== Organosulfonate utilization protein SsuF (ssuF) in Pseudomonas putida ==

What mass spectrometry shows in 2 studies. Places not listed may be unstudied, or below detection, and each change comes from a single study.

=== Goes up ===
* Pseudomonas putida KT2440 wild-type strain cultures | glucose with acetate vs glucose alone | 2.3x (n=3)
* cells of engineered Pseudomonas putida KT2440 strains | evolved strain LSM1 vs parental strain JE3692, both in glucose minimal medium | quantified only in Evolved glucose (n=4)
* cells of engineered Pseudomonas putida KT2440 strains | high sugar mixture vs glucose minimal medium, evolved strain LSM1 | 22x (n=4)